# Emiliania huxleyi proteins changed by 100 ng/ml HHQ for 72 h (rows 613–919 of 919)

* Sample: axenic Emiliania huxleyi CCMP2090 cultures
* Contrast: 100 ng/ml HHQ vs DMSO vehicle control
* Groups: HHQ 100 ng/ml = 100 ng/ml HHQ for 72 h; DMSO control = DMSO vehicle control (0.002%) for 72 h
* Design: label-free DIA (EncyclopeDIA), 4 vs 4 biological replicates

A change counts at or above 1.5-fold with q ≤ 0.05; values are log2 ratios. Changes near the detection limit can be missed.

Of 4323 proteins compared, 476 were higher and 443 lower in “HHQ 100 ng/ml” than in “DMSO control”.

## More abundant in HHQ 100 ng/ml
gene	accession	protein_name	log2_fold_change	replicates_agreeing
EMIHUDRAFT_457301	R1CVU7	Selenoprotein O	+0.9	4/4
EMIHUDRAFT_436790	R1DLG4	Uncharacterized protein	+0.9	4/4
SEP2	Q50KB1	Protein disulfide-isomerase-like protein EhSep2	+0.9	4/4
EMIHUDRAFT_459379	R1BY62	Proteasome subunit beta	+0.9	4/4
EMIHUDRAFT_436073	R1E931	Uncharacterized protein	+0.9	4/4
ALDH12	R1E825	Putative aldehyde dehydrogenase	+0.9	4/4
EMIHUDRAFT_433781	R1FPL3	Peptidyl-prolyl cis-trans isomerase	+0.9	4/4
EMIHUDRAFT_210941	R1E507	ATP-dependent RNA helicase	+0.9	4/4
EMIHUDRAFT_310078	R1ETZ0	Aldo/keto reductase	+0.9	4/4
EMIHUDRAFT_461557	R1DJM2	Carboxypeptidase	+0.9	4/4
EMIHUDRAFT_357748	R1BNP5	5-formyltetrahydrofolate cyclo-ligase	+0.9	4/4
EMIHUDRAFT_209469	R1C988	Extracellular solute-binding protein	+0.9	4/4
IDH2	R1FDZ3	Isocitrate dehydrogenase	+0.9	4/4
EMIHUDRAFT_436024	R1DZX4	enoyl-CoA hydratase	+0.9	4/4
EMIHUDRAFT_471240	R1B8V8	SSD domain-containing protein	+0.9	4/4
EMIHUDRAFT_207972	R1CDY0	AMP-dependent synthetase/ligase domain-containing protein	+0.9	4/4
VPS2A	R1EZ35	Vacuolar protein sorting protein 2A	+0.8	4/4
OCT1	R1CZZ3	ornithine carbamoyltransferase	+0.8	4/4
EMIHUDRAFT_450719	R1EMV6	Nucleotide-diphospho-sugar transferase domain-containing protein	+0.8	4/4
EMIHUDRAFT_314315	R1FEG1	Proteasomal ATPase OB C-terminal domain-containing protein	+0.8	4/4
EMIHUDRAFT_435213	R1CS33	ShKT domain-containing protein	+0.8	4/4
EHUX00137_LOCUS27504	R1FCH9	CobQ/CobB/MinD/ParA nucleotide binding domain-containing protein	+0.8	4/4
EMIHUDRAFT_446512	R1DCC5	Oxidoreductase	+0.8	4/4
EMIHUDRAFT_109312	R1FHW8	Peptidase S49 domain-containing protein	+0.8	4/4
EMIHUDRAFT_454904	R1FV81	Ubiquitin-like domain-containing protein	+0.8	4/4
EMIHUDRAFT_454751	R1DQY7	Uncharacterized protein	+0.8	4/4
EMIHUDRAFT_113281	R1D580	Uncharacterized protein	+0.8	4/4
EMIHUDRAFT_256339	R1DMP9	Methyltransferase FkbM domain-containing protein	+0.8	4/4
EMIHUDRAFT_440049	R1FID4	Uncharacterized protein	+0.8	4/4
EMIHUDRAFT_350992	R1B6K0	Iron-sulfur cluster assembly enzyme	+0.8	4/4
EMIHUDRAFT_435143	R1EXU2	Prohibitin	+0.8	4/4
EMIHUDRAFT_440699	R1DMI0	CBS domain-containing protein	+0.8	4/4
EHUX00137_LOCUS19133	R1EKI5	Uncharacterized protein	+0.8	4/4
EMIHUDRAFT_423950	R1F5G9	dihydroxy-acid dehydratase	+0.8	4/4
EMIHUDRAFT_63063	R1FPT0	Prohibitin	+0.8	4/4
A0A0D3J2I0	A0A0D3J2I0	AAA+ ATPase domain-containing protein	+0.8	4/4
EMIHUDRAFT_441332	R1DEX2	CS domain-containing protein	+0.8	4/4
EMIHUDRAFT_254784	R1CP31	Uncharacterized protein	+0.8	4/4
EMIHUDRAFT_459877	R1DH46	Sugar phosphate phosphatase	+0.8	4/4
EMIHUDRAFT_434762	R1EP90	Gfo/Idh/MocA-like oxidoreductase N-terminal domain-containing protein	+0.8	4/4
EMIHUDRAFT_368415	R1EH92	L-threonine 3-dehydrogenase, mitochondrial	+0.8	4/4
EMIHUDRAFT_417170	R1B615	methionine--tRNA ligase	+0.8	4/4
EMIHUDRAFT_102097	R1EAQ3	Uncharacterized protein	+0.8	4/4
EMIHUDRAFT_424606	R1EHA9	Dihydroorotate dehydrogenase	+0.8	4/4
EMIHUDRAFT_452681	R1BLN6	RRP15-like protein	+0.8	4/4
EMIHUDRAFT_449867	R1D1X2	3-methyl-2-oxobutanoate dehydrogenase (2-methylpropanoyl-transferring)	+0.8	4/4
EMIHUDRAFT_441654	R1D790	ATP-dependent (S)-NAD(P)H-hydrate dehydratase	+0.8	4/4
EMIHUDRAFT_432160	R1EJE6	Uncharacterized protein	+0.8	4/4
EMIHUDRAFT_209411	R1C9E6	Uncharacterized protein	+0.8	4/4
EMIHUDRAFT_437897	R1DNB7	Glutathione S-transferase	+0.8	4/4
EMIHUDRAFT_446972	R1FV08	Acyl-CoA dehydrogenase/oxidase C-terminal domain-containing protein	+0.8	4/4
EMIHUDRAFT_426056	R1BXE3	pyridoxal 5'-phosphate synthase (glutamine hydrolyzing)	+0.8	4/4
EMIHUDRAFT_443163	R1CWT1	Uncharacterized protein	+0.8	4/4
EMIHUDRAFT_471218	R1B9X3	ACB domain-containing protein	+0.8	4/4
EMIHUDRAFT_436533	R1C2C0	Succinate--CoA ligase [ADP-forming] subunit beta, mitochondrial	+0.8	4/4
EMIHUDRAFT_446042	R1BNY7	NmrA-like domain-containing protein	+0.8	4/4
EMIHUDRAFT_460033	R1DA92	Uncharacterized protein	+0.8	4/4
EMIHUDRAFT_436846	R1E040	Rhodanese domain-containing protein	+0.8	4/4
EMIHUDRAFT_359582	R1DC49	Uncharacterized protein	+0.8	4/4
EMIHUDRAFT_467294	R1FKH0	Monooxygenase FAD-binding protein	+0.8	4/4
EMIHUDRAFT_438298	R1DBU9	Pherophorin domain-containing protein	+0.8	4/4
ACC-3	R1DCW3	Propionyl-CoA carboxylase beta chain, mitochondrial	+0.8	4/4
EMIHUDRAFT_459873	R1D6F2	Heat shock protein 60	+0.8	4/4
EHUX00137_LOCUS19323	R1E5N3	UDP-glucuronate decarboxylase	+0.8	4/4
EMIHUDRAFT_417313	R1G499	Ornithine aminotransferase	+0.8	4/4
EMIHUDRAFT_450910	R1DDE4	methylcrotonoyl-CoA carboxylase	+0.8	4/4
ALDH6	R1E458	Putative aldehyde dehydrogenase	+0.8	4/4
EMIHUDRAFT_114081	R1D0D3	Cobyrinic acid a,c-diamide synthase	+0.7	4/4
EMIHUDRAFT_423009	R1DXH5	Peptidase S49 domain-containing protein	+0.7	4/4
EMIHUDRAFT_417393	R1FWN8	cysteine desulfurase	+0.7	4/4
EMIHUDRAFT_416502	R1BRX2	DNAJ domain-containing protein	+0.7	4/4
EMIHUDRAFT_438254	R1D1R1	Uncharacterized protein	+0.7	4/4
EMIHUDRAFT_457292	R1EJD8	PCI domain-containing protein	+0.7	4/4
ADF	R1D9G4	Actin depolymerizing factor ADF/cofilin	+0.7	4/4
EMIHUDRAFT_430497	R1CHP0	E3 ubiquitin ligase	+0.7	4/4
EMIHUDRAFT_244504	R1C3F0	BRO1 domain-containing protein	+0.7	4/4
EMIHUDRAFT_452918	R1BGU5	Vesicle-fusing ATPase	+0.7	4/4
EMIHUDRAFT_440242	R1FG06	Putative 3-hydroxyacyl-CoA dehydrogenase	+0.7	4/4
EMIHUDRAFT_436574	R1C1F8	Activator of Hsp90 ATPase AHSA1-like N-terminal domain-containing protein	+0.7	4/4
EMIHUDRAFT_350670	R1DLI5	Uncharacterized protein	+0.7	4/4
EMIHUDRAFT_123885	R1CEA7	Uncharacterized protein	+0.7	4/4
EMIHUDRAFT_455108	R1FB86	Xrn1 N-terminal domain-containing protein	+0.7	4/4
EMIHUDRAFT_459158	R1DPY9	Uncharacterized protein	+0.7	4/4
EMIHUDRAFT_422175	R1DB35	CUE domain-containing protein	+0.7	4/4
EMIHUDRAFT_467237	R1DMC3	FAD-binding oxidoreductase/transferase type 4 C-terminal domain-containing protein	+0.7	4/4
EMIHUDRAFT_442873	R1F6J1	Uncharacterized protein	+0.7	4/4
EMIHUDRAFT_437409	R1DBX9	26S proteasome regulatory subunit RPN10	+0.7	4/4
EMIHUDRAFT_452826	R1BJZ5	THIF-type NAD/FAD binding fold domain-containing protein	+0.7	4/4
EMIHUDRAFT_438416	R1DHP1	Uncharacterized protein	+0.7	4/4
EMIHUDRAFT_442828	R1D152	Electron transfer flavoprotein-ubiquinone oxidoreductase	+0.7	4/4
EMIHUDRAFT_57959	R1EG32	PITH domain-containing protein	+0.7	4/4
EMIHUDRAFT_431117	R1EG44	GrpE protein homolog	+0.7	4/4
EMIHUDRAFT_447450	R1G7C1	Nuclear migration protein nudC	+0.7	4/4
EMIHUDRAFT_427008	R1EU04	Putative ABC transporter	+0.7	4/4
EMIHUDRAFT_204165	R1D011	Lipoyl-binding domain-containing protein	+0.7	4/4
EMIHUDRAFT_198750	R1FIP2	Electron transfer flavo protein beta-subunit	+0.7	4/4
EMIHUDRAFT_462847	R1D853	Uncharacterized protein	+0.7	4/4
EMIHUDRAFT_433753	R1DPK6	Glycine cleavage system H protein	+0.7	4/4
EMIHUDRAFT_429491	R1FJG9	glycine hydroxymethyltransferase	+0.7	4/4
EMIHUDRAFT_454614	R1DT22	Uncharacterized protein	+0.7	4/4
EMIHUDRAFT_435908	R1CC51	histidine--tRNA ligase	+0.7	4/4
EMIHUDRAFT_456239	R1F8I1	Uncharacterized protein	+0.7	4/4
EMIHUDRAFT_448346	R1BIY8	Heat shock protein 90	+0.7	4/4
EMIHUDRAFT_432765	R1BXL9	CS domain-containing protein	+0.7	4/4
EMIHUDRAFT_197905	R1DL91	Peptidase A1 domain-containing protein	+0.7	4/4
EMIHUDRAFT_196418	R1C6M0	Uncharacterized protein	+0.7	4/4
EMIHUDRAFT_213735	R1DD64	Plastid lipid-associated protein/fibrillin conserved domain-containing protein	+0.7	4/4
EMIHUDRAFT_447219	R1CRD4	Thioredoxin domain-containing protein	+0.7	4/4
EMIHUDRAFT_463419	R1EY31	Uncharacterized protein	+0.7	4/4
EMIHUDRAFT_350878	R1BBW7	Uncharacterized protein	+0.7	4/4
EMIHUDRAFT_451959	R1DXV0	Nucleoside-diphosphate kinase	+0.7	4/4
EMIHUDRAFT_363689	R1DG55	Uncharacterized protein	+0.7	4/4
EMIHUDRAFT_63582	R1DBP6	Uncharacterized protein	+0.7	4/4
EMIHUDRAFT_212686	R1BV13	Thioredoxin domain-containing protein	+0.7	4/4
EMIHUDRAFT_65073	R1E6E1	Uncharacterized protein	+0.7	4/4
EMIHUDRAFT_445218	R1E9G3	Tryptophan synthase beta chain-like PALP domain-containing protein	+0.7	4/4
EMIHUDRAFT_218177	R1BEA8	Proteasome alpha-type subunits domain-containing protein	+0.7	4/4
EMIHUDRAFT_469065	R1EYV7	Replication protein A subunit	+0.7	4/4
EMIHUDRAFT_414809	R1B7N4	glutamine--tRNA ligase	+0.7	4/4
EMIHUDRAFT_454486	R1DVU4	Uncharacterized protein	+0.7	4/4
EMIHUDRAFT_417649	R1FPQ8	Alpha subunit of succinate-CoA ligase	+0.7	4/4
EMIHUDRAFT_435578	R1CHX7	Uncharacterized protein	+0.7	4/4
EMIHUDRAFT_54282	R1DLE1	Uncharacterized protein	+0.7	4/4
EMIHUDRAFT_415737	R1ELX6	COP9 signalosome complex subunit 4	+0.7	4/4
EMIHUDRAFT_64057	R1EP57	Peptidase M16	+0.7	4/4
EMIHUDRAFT_107589	R1B522	Uncharacterized protein	+0.7	4/4
EMIHUDRAFT_432719	R1BXG8	Uncharacterized protein	+0.7	4/4
EMIHUDRAFT_461035	R1E3D7	SMB domain-containing protein	+0.6	4/4
EMIHUDRAFT_110965	R1DHC6	Putative ABC transporter	+0.6	4/4
EMIHUDRAFT_67415	R1DKG0	PDZ domain-containing protein	+0.6	4/4
EMIHUDRAFT_463036	R1D2V9	PCI domain-containing protein	+0.6	4/4
EMIHUDRAFT_212619	R1EM05	Acid phosphatase	+0.6	4/4
EMIHUDRAFT_247661	R1BQN8	Cytosol aminopeptidase domain-containing protein	+0.6	4/4
EMIHUDRAFT_415924	R1CAZ6	Heat shock protein 90	+0.6	4/4
EMIHUDRAFT_462832	R1EWW5	Poly [ADP-ribose] polymerase	+0.6	4/4
EMIHUDRAFT_455965	R1FBG8	Glutamate-1-semialdehyde 2,1-aminomutase	+0.6	4/4
EMIHUDRAFT_414266	R1DGW7	MPN domain-containing protein	+0.6	4/4
EMIHUDRAFT_445572	R1BZ43	NADPH-dependent FMN reductase-like domain-containing protein	+0.6	4/4
EMIHUDRAFT_438904	R1B834	Diaminopimelate decarboxylase	+0.6	4/4
EMIHUDRAFT_415574	R1F1P7	Thioredoxin domain-containing protein	+0.6	4/4
EMIHUDRAFT_434451	R1D3Q9	Thioredoxin domain-containing protein	+0.6	4/4
EMIHUDRAFT_436849	R1DII4	Uncharacterized protein	+0.6	4/4
EMIHUDRAFT_456589	R1D5U9	AAA+ ATPase domain-containing protein	+0.6	4/4
EHUX00137_LOCUS783	R1BL81	Thioredoxin domain-containing protein	+0.6	4/4
EMIHUDRAFT_459442	R1DRB5	Tryptophan synthase beta chain-like PALP domain-containing protein	+0.6	4/4
EMIHUDRAFT_441105	R1FNQ9	Putative stomatin-like protein	+0.6	4/4
EMIHUDRAFT_434807	R1D0K6	acetyl-CoA C-acyltransferase	+0.6	4/4
EMIHUDRAFT_360959	R1FXT5	Putative short chain dehyodrogenase	+0.6	4/4
EMIHUDRAFT_110197	R1FIY8	Uncharacterized protein	+0.6	4/4
EMIHUDRAFT_436182	R1DWG1	S-formylglutathione hydrolase	+0.6	4/4
EMIHUDRAFT_470356	R1DRC4	AAA ATPase AAA+ lid domain-containing protein	+0.6	4/4
EMIHUDRAFT_442764	R1F8H3	SBPase	+0.6	4/4
EMIHUDRAFT_470629	R1DU20	Myosin motor domain-containing protein	+0.6	4/4
EMIHUDRAFT_218298	R1BDC0	Proteasome subunit beta	+0.6	4/4
EMIHUDRAFT_453465	R1CVJ0	Macro domain-containing protein	+0.6	4/4
EMIHUDRAFT_61042	R1G6V1	Coproporphyrinogen oxidase	+0.6	4/4
EMIHUDRAFT_455513	R1F729	Glutathione S-transferase P	+0.6	4/4
EMIHUDRAFT_364165	R1DC59	Uncharacterized protein	+0.6	4/4
EHUX00137_LOCUS10202	R1DAX5	Proteasome subunit beta	+0.6	4/4
DXPR1	R1D9B5	1-deoxy-D-xylulose-5-phosphate reductoisomerase	+0.6	4/4
rpoC1	Q4G3A6	DNA-directed RNA polymerase subunit beta'	+0.6	4/4
EMIHUDRAFT_73171	R1F4L3	MPN domain-containing protein	+0.6	4/4
EMIHUDRAFT_471318	R1B394	Uncharacterized protein	+0.6	4/4
EMIHUDRAFT_439421	R1E055	THIF-type NAD/FAD binding fold domain-containing protein	+0.6	4/4
EMIHUDRAFT_432777	R1DW72	Proteasome subunit beta	+0.6	4/4
EMIHUDRAFT_439982	R1FIJ9	Putative short chain dehydrogenase	+0.6	4/4
EMIHUDRAFT_221694	R1B4A6	Choline/carnitine acyltransferase domain-containing protein	+0.6	4/4
EMIHUDRAFT_438899	R1DAC4	AAA+ ATPase domain-containing protein	+0.6	4/4
thiG	Q4G387	Thiazole synthase	+0.6	4/4
EMIHUDRAFT_417468	R1DUQ5	Gelsolin with villin headpeace	+0.6	4/4

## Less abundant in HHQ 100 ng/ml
gene_name	accession	name	log2_fold_change	replicates_agreeing
EMIHUDRAFT_462657	R1F2X8	ubiquitinyl hydrolase 1	-0.8	4/4
EMIHUDRAFT_201456	R1DK47	Uncharacterized protein	-0.8	4/4
Lhcf20_2	R1DKB4	Light harvesting protein	-0.8	4/4
EMIHUDRAFT_463555	R1ED67	Uncharacterized protein	-0.8	4/4
EMIHUDRAFT_243338	R1DX19	Phosphoglycerate mutase	-0.8	4/4
EMIHUDRAFT_452167	R1DP94	Uncharacterized protein	-0.8	4/4
EMIHUDRAFT_73959	R1CQJ8	CTP synthase	-0.8	4/4
rps9	Q4G346	Small ribosomal subunit protein uS9c	-0.8	4/4
EMIHUDRAFT_55010	R1C6X1	Uncharacterized protein	-0.8	4/4
EMIHUDRAFT_467625	R1F5B1	Uncharacterized protein	-0.8	4/4
EMIHUDRAFT_202627	R1D9B3	Uncharacterized protein	-0.8	4/4
EMIHUDRAFT_432780	R1BYZ7	Methyltransferase	-0.8	4/4
EMIHUDRAFT_237243	R1EYP9	Uncharacterized protein	-0.8	4/4
EMIHUDRAFT_447670	R1EII6	ATP-grasp domain-containing protein	-0.8	4/4
EMIHUDRAFT_465210	R1DPN2	Cation/H+ exchanger domain-containing protein	-0.8	4/4
EMIHUDRAFT_223981	R1FZB6	Uncharacterized protein	-0.8	4/4
EMIHUDRAFT_440918	R1CEM3	DUF2470 domain-containing protein	-0.8	4/4
EMIHUDRAFT_443584	R1CHK6	Uncharacterized protein	-0.7	4/4
EMIHUDRAFT_461640	R1BXE6	CCR4-NOT transcription complex subunit 10	-0.7	4/4
EMIHUDRAFT_420555	R1BIU3	magnesium chelatase	-0.7	4/4
EMIHUDRAFT_450657	R1EBL1	Uncharacterized protein	-0.7	4/4
EMIHUDRAFT_446899	R1DU79	Uncharacterized protein	-0.7	4/4
EMIHUDRAFT_62350	R1D3A8	Calcium-transporting ATPase	-0.7	4/4
EMIHUDRAFT_465823	R1DD99	Putative ABC transporter	-0.7	4/4
EMIHUDRAFT_439266	R1CP45	Uncharacterized protein	-0.7	4/4
EHUX00137_LOCUS7463	R1C1A7	Cell differentiation protein rcd1	-0.7	4/4
EMIHUDRAFT_366695	R1F277	Strictosidine synthase conserved region domain-containing protein	-0.7	4/4
A0A0D3K8U5	A0A0D3K8U5	Helicase C-terminal domain-containing protein	-0.7	4/4
EMIHUDRAFT_426057	R1E1T2	Arsenite methyltransferase	-0.7	4/4
EMIHUDRAFT_351999	R1F8R6	60S ribosomal protein L32	-0.7	4/4
EMIHUDRAFT_423761	R1FGR5	biotin synthase	-0.7	4/4
EMIHUDRAFT_437125	R1DS49	Retinol dehydrogenase	-0.7	4/4
EMIHUDRAFT_466248	R1B3W2	ABC transporter domain-containing protein	-0.7	4/4
EMIHUDRAFT_99980	R1D0K3	Uncharacterized protein	-0.7	4/4
EMIHUDRAFT_438678	R1BB95	Phytanoyl-CoA dioxygenase	-0.7	4/4
EMIHUDRAFT_224393	R1DT37	Uncharacterized protein	-0.7	4/4
EMIHUDRAFT_75941	R1E0X2	Peptidyl-prolyl cis-trans isomerase	-0.7	4/4
EMIHUDRAFT_109596	R1DQG9	Peptidyl-prolyl cis-trans isomerase	-0.7	4/4
EMIHUDRAFT_102700	R1C5P1	NAD-dependent epimerase/dehydratase domain-containing protein	-0.7	4/4
EMIHUDRAFT_248473	R1BJY4	Eukaryotic translation initiation factor 2A	-0.7	4/4
EMIHUDRAFT_373170	R1FE64	Clathrin light chain	-0.7	4/4
EMIHUDRAFT_466980	R1FQE2	RNA helicase	-0.7	4/4
EMIHUDRAFT_431101	R1DZ27	CTP synthase	-0.7	4/4
EMIHUDRAFT_433714	R1FCT1	Uncharacterized protein	-0.7	4/4
PKS7	R1D509	Polyketide synthase	-0.7	4/4
Lhcf74	R1CL78	Light harvesting protein	-0.7	4/4
EMIHUDRAFT_470615	R1E284	SQDG synthase	-0.7	4/4
ASS1	R1F6E1	argininosuccinate synthase	-0.7	4/4
SRPRB	R1CYZ2	Signal recognition particle receptor subunit beta	-0.7	4/4
EMIHUDRAFT_108043	R1BB62	Histone H4	-0.7	4/4
EMIHUDRAFT_434127	R1F2Z0	Adenosine kinase	-0.7	4/4
EMIHUDRAFT_470522	R1DXY0	monogalactosyldiacylglycerol synthase	-0.7	4/4
EMIHUDRAFT_68584	R1BC70	THIF-type NAD/FAD binding fold domain-containing protein	-0.7	4/4
EMIHUDRAFT_433742	R1FTT4	60S ribosomal protein L27	-0.7	4/4
EMIHUDRAFT_437003	R1DTP3	Mitochondrial pyruvate carrier	-0.7	4/4
EMIHUDRAFT_57979	R1D7S6	peptidylprolyl isomerase	-0.7	4/4
ACC-1	R1FFT9	Acetyl-CoA carboxylase	-0.7	4/4
EMIHUDRAFT_437840	R1BLH4	Putative methylenetetrahydrofolate reductase	-0.7	4/4
EMIHUDRAFT_439568	R1FNR2	Uncharacterized protein	-0.7	4/4
EMIHUDRAFT_429671	R1D9N5	E2 ubiquitin-conjugating enzyme	-0.7	4/4
EMIHUDRAFT_202534	R1EZK6	RRM domain-containing protein	-0.7	4/4
EMIHUDRAFT_457349	R1CUC6	Translocon Sec61/SecY plug domain-containing protein	-0.7	4/4
EMIHUDRAFT_203626	R1F4E5	Uncharacterized protein	-0.7	4/4
EMIHUDRAFT_428796	R1G2M9	60S ribosomal protein L35A	-0.7	4/4
EMIHUDRAFT_118766	R1E849	PUB domain-containing protein	-0.7	4/4
EMIHUDRAFT_448423	R1DFK3	Heat shock protein 70	-0.7	4/4
EMIHUDRAFT_251286	R1DXE5	Uncharacterized protein	-0.7	4/4
EMIHUDRAFT_423445	R1DJG8	Uncharacterized protein	-0.7	4/4
EMIHUDRAFT_115704	R1CQT6	MSP domain-containing protein	-0.7	4/4
EMIHUDRAFT_437166	R1DEZ0	ABC transporter domain-containing protein	-0.7	4/4
EMIHUDRAFT_441392	R1DEL6	Large ribosomal subunit protein eL14 domain-containing protein	-0.7	4/4
EMIHUDRAFT_439477	R1DZI9	Uncharacterized protein	-0.7	4/4
EMIHUDRAFT_365588	R1ETI3	Nucleoside diphosphate kinase	-0.7	4/4
EMIHUDRAFT_433474	R1G1H4	Pyruvate kinase	-0.7	4/4
EMIHUDRAFT_445986	R1BS19	Uncharacterized protein	-0.7	4/4
EMIHUDRAFT_463064	R1F2I6	adenosylhomocysteine nucleosidase	-0.7	4/4
EMIHUDRAFT_366357	R1F4J0	Uncharacterized protein	-0.7	4/4
EMIHUDRAFT_114233	R1CZX1	RRM domain-containing protein	-0.7	4/4
EMIHUDRAFT_436342	R1C5M1	FCP1 homology domain-containing protein	-0.7	4/4
EMIHUDRAFT_125588	R1DXD0	Leucine-rich repeat-containing N-terminal plant-type domain-containing protein	-0.7	4/4
EMIHUDRAFT_79115	R1ES77	TauD/TfdA-like domain-containing protein	-0.7	4/4
EMIHUDRAFT_456021	R1DB32	Large ribosomal subunit protein uL15	-0.7	4/4
EHUX00137_LOCUS47828	R1DT04	NADP-dependent oxidoreductase domain-containing protein	-0.7	4/4
EMIHUDRAFT_419966	R1BY69	Photosystem II 12 kDa extrinsic protein	-0.7	4/4
EMIHUDRAFT_433073	R1BDA5	40S ribosomal protein S23	-0.7	4/4
EMIHUDRAFT_441722	R1DD38	glutamine--tRNA ligase	-0.6	4/4
EMIHUDRAFT_62759	R1G0S4	NADH-cytochrome B5 reductase	-0.6	4/4
EMIHUDRAFT_427769	R1DG23	Glycerol-3-phosphate dehydrogenase [NAD(+)]	-0.6	4/4
EMIHUDRAFT_414385	R1E3C2	Ubiquitin-fold modifier 1	-0.6	4/4
EMIHUDRAFT_444335	R1E5F0	Uncharacterized protein	-0.6	4/4
EMIHUDRAFT_434969	R1EKI3	Uncharacterized protein	-0.6	4/4
EMIHUDRAFT_432312	R1E9P5	Peroxiredoxin	-0.6	4/4
EMIHUDRAFT_247904	R1DS02	Uncharacterized protein	-0.6	4/4
EMIHUDRAFT_448590	R1D344	Small ribosomal subunit protein uS17	-0.6	4/4
EMIHUDRAFT_63089	R1F993	GOLD domain-containing protein	-0.6	4/4
EMIHUDRAFT_111046	R1DIF5	peptidylprolyl isomerase	-0.6	4/4
EMIHUDRAFT_79493	R1DFV7	Methyltransferase domain-containing protein	-0.6	4/4
EMIHUDRAFT_114164	R1D0V2	Uncharacterized protein	-0.6	4/4
EMIHUDRAFT_49070	R1EHD2	DUF4440 domain-containing protein	-0.6	4/4
EMIHUDRAFT_52888	R1DLJ0	Molybdate-anion transporter	-0.6	4/4
EMIHUDRAFT_121002	R1CZT2	Uncharacterized protein	-0.6	4/4
EMIHUDRAFT_208792	R1EGQ9	Uncharacterized protein	-0.6	4/4
EMIHUDRAFT_454508	R1FZT3	YchJ-like middle NTF2-like domain-containing protein	-0.6	4/4
EMIHUDRAFT_450720	R1E604	40S ribosomal protein S26	-0.6	4/4
EMIHUDRAFT_463727	R1E489	EF-hand domain-containing protein	-0.6	4/4
EMIHUDRAFT_432785	R1DER7	Sugar phosphate transporter domain-containing protein	-0.6	4/4
EMIHUDRAFT_259427	R1CRJ9	Uncharacterized protein	-0.6	4/4
EMIHUDRAFT_308275	R1FSF6	Uncharacterized protein	-0.6	4/4
EMIHUDRAFT_352050	R1FIQ2	Sugar phosphate transporter domain-containing protein	-0.6	4/4
rps13	Q4G349	Small ribosomal subunit protein uS13c	-0.6	4/4
EMIHUDRAFT_462437	R1FIP1	Ubiquinol oxidase	-0.6	4/4
EMIHUDRAFT_420487	R1BY47	ShKT domain-containing protein	-0.6	4/4
EMIHUDRAFT_465884	R1B9Q0	Uncharacterized protein	-0.6	4/4
EMIHUDRAFT_208774	R1DZR0	HMG box domain-containing protein	-0.6	4/4
EMIHUDRAFT_68109	R1BGH2	Cytochrome c peroxidase, mitochondrial	-0.6	4/4
EMIHUDRAFT_454920	R1DQ96	Uncharacterized protein	-0.6	4/4
EMIHUDRAFT_438587	R1CYX9	40S ribosomal protein S18	-0.6	4/4
PKS10	R1BXH1	Polyketide synthase	-0.6	4/4
EMIHUDRAFT_446237	R1DGQ1	Small ribosomal subunit protein uS7 domain-containing protein	-0.6	4/4
EMIHUDRAFT_467518	R1D5A1	Sugar phosphate transporter domain-containing protein	-0.6	4/4
EMIHUDRAFT_438405	R1D4M2	Uncharacterized protein	-0.6	4/4
EMIHUDRAFT_434233	R1FFS3	Uncharacterized protein	-0.6	4/4
EMIHUDRAFT_414120	R1FHB6	40S ribosomal protein S13	-0.6	4/4
EMIHUDRAFT_55884	R1CGC7	40S ribosomal protein S4	-0.6	4/4
EMIHUDRAFT_420966	R1FFU9	eRF1/Pelota-like N-terminal domain-containing protein	-0.6	4/4
EMIHUDRAFT_453108	R1DBZ4	very-long-chain (3R)-3-hydroxyacyl-CoA dehydratase	-0.6	4/4
ENO1	R1ELY8	phosphopyruvate hydratase	-0.6	4/4
EMIHUDRAFT_428168	R1BII7	Translation factor GUF1 homolog, mitochondrial	-0.6	4/4
EMIHUDRAFT_225692	R1DNU5	glutamate synthase (ferredoxin)	-0.6	4/4
EMIHUDRAFT_434469	R1DAQ4	Uncharacterized protein	-0.6	4/4
EMIHUDRAFT_232647	R1D5J0	Translocation protein SEC63	-0.6	4/4
AROM	R1G2X4	3-phosphoshikimate 1-carboxyvinyltransferase	-0.6	4/4
EMIHUDRAFT_432486	R1DUW7	60S ribosomal protein L31	-0.6	4/4
EMIHUDRAFT_258322	R1BET2	Uncharacterized protein	-0.6	4/4
EMIHUDRAFT_350223	R1DV38	histone deacetylase	-0.6	4/4
EMIHUDRAFT_471682	R1F2L8	Uncharacterized protein	-0.6	4/4
Sar1a-2	R1F2D0	Sar1 GTPase	-0.6	4/4